Title: 8,9-DiHETrE

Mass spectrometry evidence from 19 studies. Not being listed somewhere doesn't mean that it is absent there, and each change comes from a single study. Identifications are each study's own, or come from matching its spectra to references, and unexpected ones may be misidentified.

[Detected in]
blood plasma (Homo sapiens) — 7 studies
blood serum (Mus musculus) — 3 studies
liver (Homo sapiens) — 2 studies
corpus luteum (Bos taurus) — 1 study
umbilical cord blood plasma (Homo sapiens) — 1 study
blood plasma (Macaca mulatta) — 1 study
left lung (Macaca mulatta) — 1 study
right lung (Macaca mulatta) — 1 study
trachea (Macaca mulatta) — 1 study
adipose tissue (Mus musculus) — 1 study
blood plasma (Mus musculus) — 1 study
liver (Mus musculus) — 1 study
blood plasma (Ovis aries) — 1 study
colon (Rattus norvegicus) — 1 study
blood plasma (Rattus norvegicus) — 1 study

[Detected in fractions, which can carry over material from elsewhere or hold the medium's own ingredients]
dermal fibroblasts, culture medium (Mus musculus) — 1 study

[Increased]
culture medium of primary dermal fibroblasts from mice | wild-type cPLA2α virus vs CMV control virus, in cPLA2α knockout | 4.4-fold (n=3)
culture medium of primary dermal fibroblasts from mice | knock-in mutant cPLA2α virus vs CMV control virus, in cPLA2α knockout | 4.9-fold (n=3)

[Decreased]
blood plasma of male F344 Pirc rats | EPA-FFA vs control diet | 2.3-fold (n=7)
blood plasma of male F344 Pirc rats | low-dose TP-252 vs control diet | 1.8-fold (n=7)
blood plasma of male F344 Pirc rats | high-dose TP-252 vs control diet | 2.9-fold (n=7)
blood plasma of male F344 Pirc rats | high-dose TP-252 plus naproxen vs control diet | 6.7-fold (n=7)
tumor-adjacent normal colon of male F344 Pirc rats | EPA-FFA vs control diet | 5.5-fold (n=7)
tumor-adjacent normal colon of male F344 Pirc rats | low-dose TP-252 vs control diet | 3.2-fold (n=7)
tumor-adjacent normal colon of male F344 Pirc rats | high-dose TP-252 vs control diet | 3.3-fold (n=7)